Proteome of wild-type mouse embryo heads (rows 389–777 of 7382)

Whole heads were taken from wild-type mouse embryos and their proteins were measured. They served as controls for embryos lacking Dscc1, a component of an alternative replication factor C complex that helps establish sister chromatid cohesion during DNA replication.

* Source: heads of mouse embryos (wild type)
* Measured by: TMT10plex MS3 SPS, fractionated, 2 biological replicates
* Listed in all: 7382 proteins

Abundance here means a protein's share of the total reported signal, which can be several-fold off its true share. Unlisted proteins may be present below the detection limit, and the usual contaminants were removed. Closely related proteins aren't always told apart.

Rank,Gene,Share (ppm)
389,Nckap1,480
390,Dpp3,480
391,Calu,480
392,Dars1,480
393,Hspe1,480
394,Hnrnpa1,480
395,Hnrnpa3,480
396,G3bp1,470
397,Dnaja2,470
398,Nup93,470
399,Apoa1,470
400,Acin1,470
401,Rpl10a,470
402,Rpl29,470
403,Psmd3,470
404,Ogfr,470
405,Eif5,470
406,Fat4,470
407,Etf1,470
408,Pcbp1,460
409,Eea1,460
410,Eif4a3,460
411,Pdcd11,460
412,Rps23,460
413,Pygb,460
414,Psmd13,460
415,Smarca4,460
416,Smarca5,460
417,Kdm1a,460
418,Thrap3,460
419,Marcksl1,460
420,Itsn1,450
421,Arhgap35,450
422,Qars1,450
423,RTRAF,450
424,Ruvbl2,450
425,Prdx6,450
426,Nsf,450
427,Gpi,450
428,Pcm1,450
429,Slc25a3,450
430,Atp6v1a,450
431,Kif5c,450
432,Rpn2,450
433,Clip2,450
434,Mars1,450
435,Oxct1,450
436,Gars1,450
437,Lamb1,450
438,Dicer1,450
439,Hip1,440
440,Son,440
441,Ap2b1,440
442,Psat1,440
443,Itgb1,440
444,Cops4,440
445,Cacybp,440
446,Pdia6,440
447,Ipo7,440
448,Set,440
449,Pnn,440
450,Kng1,440
451,Cap1,440
452,Rps15,440
453,Ankrd17,440
454,Ptbp2,440
455,Ubap2l,430
456,Top2b,430
457,Ckap4,430
458,Smarcc2,430
459,Ogt,430
460,Dpysl4,430
461,Iqgap2,430
462,Top2a,430
463,Ddx39b,430
464,Snrnp70,430
465,Pls3,430
466,Apex1,430
467,Ccar1,430
468,Bclaf1,430
469,Eif3l,430
470,Nup155,430
471,H1-2,430
472,Clip1,420
473,Nop56,420
474,Stmn1,420
475,Glg1,420
476,Ube3a,420
477,Adh5,420
478,Fermt2,420
479,Dync1i2,420
480,Hnrnpul1,420
481,Epb41,420
482,Ctnnb1,420
483,Psmd6,420
484,Dnmt3a,420
485,Pold1,420
486,Septin2,420
487,Atxn10,410
488,Akr1b1,410
489,Eif3e,410
490,Cbr1,410
491,Hnrnpll,410
492,Sf3a3,410
493,Srrt,410
494,Ap3d1,410
495,Uchl1,410
496,Rpl30,410
497,Park7,410
498,Rpl5,410
499,Dock11,410
500,Rpl13,410
501,Dhx30,410
502,Lta4h,410
503,Rps6,410
504,Phb2,410
505,Prrc2a,410
506,Dld,410
507,Ube2o,410
508,Api5,400
509,Tomm70,400
510,Anapc1,400
511,Rpl6,400
512,Actr3,400
513,Ddx42,400
514,Cul1,400
515,Srrm1,400
516,Golga4,400
517,Blmh,400
518,Hdgf,400
519,Ndufs1,400
520,Ptk7,400
521,Txn,400
522,Adnp,400
523,Atp5pd,400
524,Rbm25,400
525,Rpl23,400
526,Tcerg1,400
527,Mtdh,400
528,Gemin5,400
529,Thop1,400
530,Txnl1,400
531,Rplp2,400
532,Rai14,400
533,Atp1a1,390
534,Actn1,390
535,Abcf1,390
536,Pebp1,390
537,Ncbp1,390
538,Supt5h,390
539,Epb41l3,390
540,Slk,390
541,Usp4,390
542,Mlec,390
543,Cand2,390
544,Vdac2,390
545,Ube2n,390
546,Nat10,390
547,Tnpo2,390
548,Mapre1,390
549,Diaph1,390
550,Cstf3,390
551,Psmc6,380
552,Abcf2,380
553,Rpl28,380
554,Mthfd1l,380
555,Ap2a1,380
556,Cars1,380
557,Cdc42bpb,380
558,Rcn2,380
559,Mta1,380
560,Nme2,380
561,Ptbp1,380
562,Atic,380
563,Abce1,380
564,Copg2,380
565,Eml4,380
566,Rpa1,380
567,Eif2s2,380
568,Ints1,380
569,Puf60,380
570,Ank2,380
571,Nup133,380
572,Cdc5l,380
573,Mtor,380
574,Arpc2,380
575,Kdm3b,380
576,Ipo4,380
577,Cops2,380
578,Postn,380
579,Ubr5,370
580,Ddx6,370
581,Snx6,370
582,Tpm4,370
583,Opa1,370
584,Sdha,370
585,Rpl35a,370
586,Clic1,370
587,Prpf6,370
588,Gtpbp4,370
589,Fkbp3,370
590,Rnf20,370
591,Anapc5,370
592,Xrn2,370
593,Fto,370
594,Naa50,370
595,Zfhx3,370
596,Myef2,370
597,Plaa,370
598,Clic4,370
599,Virma,370
600,Tubb3,370
601,Aco1,370
602,Sh3pxd2b,370
603,Farp1,370
604,Kif15,370
605,Ide,370
606,Rnh1,360
607,Rpl10,360
608,Aldh18a1,360
609,Sart3,360
610,Rps19,360
611,Hspg2,360
612,Ep400,360
613,Eef1b,360
614,Thoc2,360
615,Rps15a,360
616,Ik,360
617,Gspt1,360
618,Prpf3,360
619,Eef1d,360
620,Phf2,360
621,Lrrc59,360
622,Dis3,360
623,C3,360
624,Alcam,360
625,Gcc2,360
626,St13,360
627,Metap2,360
628,Ankfy1,360
629,Rpl15,360
630,Rps13,360
631,Srsf3,360
632,Elp2,360
633,Aimp1,360
634,Dclk1,360
635,Sltm,360
636,Rps18,350
637,Ccdc88a,350
638,Ctr9,350
639,Lmnb2,350
640,Xpo7,350
641,Atp6v1b2,350
642,Coro1c,350
643,Gprin1,350
644,Parp1,350
645,Cdh2,350
646,Hsd17b4,350
647,Cndp2,350
648,Gprasp1,350
649,Ppp6r3,350
650,U2surp,350
651,Rpl12,350
652,Hmgb3,350
653,Pgd,350
654,Slc25a4,350
655,Wars1,350
656,Kif21a,350
657,Glrx3,350
658,Ddx19a,350
659,Psma1,350
660,Larp1,350
661,Luc7l3,350
662,Smarcad1,350
663,Ddx18,350
664,Skp1,350
665,Psap,350
666,Eif3i,350
667,Thbs1,350
668,Rabgap1,350
669,Psme1,350
670,Rcn1,350
671,Dync1li1,350
672,Ap3b1,350
673,Hp1bp3,350
674,Ppm1g,350
675,Dnajc7,340
676,Hk1,340
677,Nsd2,340
678,Pfas,340
679,Rps14,340
680,Dcx,340
681,Impdh2,340
682,Cemip2,340
683,Utp20,340
684,Trap1,340
685,Rif1,340
686,Nop58,340
687,Sugt1,340
688,Rufy3,340
689,Prp4k,340
690,Ap1b1,340
691,Arhgef7,340
692,Raly,340
693,Nvl,340
694,Srp68,340
695,Psmd14,340
696,Rpl8,340
697,P4ha1,340
698,Usp15,340
699,RO60,340
700,Eif2s1,340
701,Srsf1,340
702,Tgfbi,340
703,Sucla2,330
704,Supt6h,330
705,Arhgef2,330
706,Lrrc40,330
707,Tbcd,330
708,Psma6,330
709,Ranbp1,330
710,Por,330
711,Adprh,330
712,Fdps,330
713,Kif2a,330
714,Rps11,330
715,Uqcrc1,330
716,Plod2,330
717,Sin3a,330
718,Dhx36,330
719,Ap2a2,330
720,Atrx,330
721,Pc,330
722,Myl6,330
723,Psma4,330
724,Lonp1,330
725,Uqcrc2,330
726,Hmgcs1,320
727,Pbrm1,320
728,Eif3d,320
729,Rps6ka3,320
730,Tfrc,320
731,Mtr,320
732,Papss1,320
733,Psma5,320
734,Sod1,320
735,Htatsf1,320
736,Eif2a,320
737,Cul4b,320
738,Crk,320
739,Rps16,320
740,Ap1g1,320
741,Rad21,320
742,Hectd1,320
743,Caprin1,320
744,U2af2,320
745,Rpl27,320
746,Ttc3,320
747,Ehd1,320
748,Ahsa1,320
749,Psmd4,320
750,Ahctf1,320
751,Tagln3,320
752,Nipbl,320
753,Rpl32,320
754,Phf6,320
755,Wdr11,320
756,Ywhab,320
757,Psme4,320
758,Cdc42,320
759,Hmgb2,320
760,Ctnnbl1,320
761,Dek,320
762,Ugdh,320
763,Pafah1b1,320
764,G6pdx,310
765,Srm,310
766,Ndufa9,310
767,Pcbp2,310
768,Ezr,310
769,Nup160,310
770,Cpsf1,310
771,Otub1,310
772,Col14a1,310
773,Psmb5,310
774,Capzb,310
775,Ap2m1,310
776,Erc1,310
777,Sgpl1,310